## Mus musculus Zfyve9, Zinc finger FYVE domain-containing protein

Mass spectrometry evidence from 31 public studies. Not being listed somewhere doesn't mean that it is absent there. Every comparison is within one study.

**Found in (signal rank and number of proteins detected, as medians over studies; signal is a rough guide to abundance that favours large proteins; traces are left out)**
kidney tubules  no. 700 of 6600 (1 study)
thalamus  no. 3000 of 8800 (1 study)
cortical neurons  no. 3100 of 7700 (2 studies, 2400 to 3700)
striatum  no. 3300 of 7200 (2 studies, 2300 to 4400)
KP-1 cells  no. 2500 of 3600 (1 study)
kidney  no. 4300 of 11000 (1 study)
brain  no. 3700 of 7600 (4 studies, 3500 to 5200)
primary neurons  no. 4200 of 9200 (1 study)
glomeruli  no. 4500 of 9700 (1 study)
hippocampus  no. 3900 of 7000 (6 studies, 2200 to 5100)
cerebral cortex  no. 4600 of 8600 (1 study)
liver  no. 4600 of 8600 (2 studies, 4600 to 4700)
embryonic fibroblasts  no. 4900 of 8400 (2 studies, 4900 to 5000)
ML-1 cells  no. 4600 of 7000 (1 study)
cortical astrocytes  no. 4500 of 6500 (1 study)
NSC-34 cells  no. 4400 of 6300 (1 study)
anterior presomitic mesoderm  no. 4800 of 7500 (1 study)
posterior presomitic mesoderm  no. 4900 of 7400 (1 study)
hippocampal neurons  no. 5100 of 8000 (1 study)
somites  no. 5000 of 7500 (1 study)
podocytes  no. 5100 of 7400 (1 study)
hepatoma cells  no. 5700 of 8600 (1 study)
lung  no. 6700 of 9700 (1 study)

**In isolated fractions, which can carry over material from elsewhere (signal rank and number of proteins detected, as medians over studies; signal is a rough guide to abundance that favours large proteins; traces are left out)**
striatum, synaptosomes  no. 2300 of 7800 (1 study)

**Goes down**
NMDA-induced chemical LTD vs untreated — primary cortical neurons cultured from E16.5 C57BL/6 mouse embryos — 1.4× (n=4)

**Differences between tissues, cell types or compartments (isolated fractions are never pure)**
kidney vs brain — Mus musculus — 1.3× lower (n=2)
liver vs brain — Mus musculus — 1.6× lower (n=2)

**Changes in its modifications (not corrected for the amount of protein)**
S28 phosphorylation (A2A8R0): 4OHT induction of cRAF-ErT2 (2 h) vs non-induced, both with DMSO — Erk1-knockout, Erk2-null mouse embryonic stem cells expressing analogue-sensitive Erk2 Q103A and inducible cRAF-ErT2 — 3.3× higher (n=3)
S28 phosphorylation (A2A8R0): 1-NM-PP1 vs DMSO pretreatment, both with 4OHT induction — Erk1-knockout, Erk2-null mouse embryonic stem cells expressing analogue-sensitive Erk2 Q103A and inducible cRAF-ErT2 — 2.2× lower (n=3)
S474 phosphorylation (A8Y5G5): high KCl (56 mM, 5 min) vs low KCl (5.6 mM, 5 min) — cultured hippocampal neurons from mouse embryos (DIV21) — 1.6× higher (n=4)
S474 phosphorylation (A2A8R0): pilocarpine-induced status epilepticus vs mock treatment, both 4 h after, diazepam given to both — hippocampus of adult male C57BL/6N mice — 1.5× lower (n=4)
T476 phosphorylation (A2A8R0): pilocarpine-induced status epilepticus vs mock treatment, both 4 h after, diazepam given to both — hippocampus of adult male C57BL/6N mice — 1.3× lower (n=4)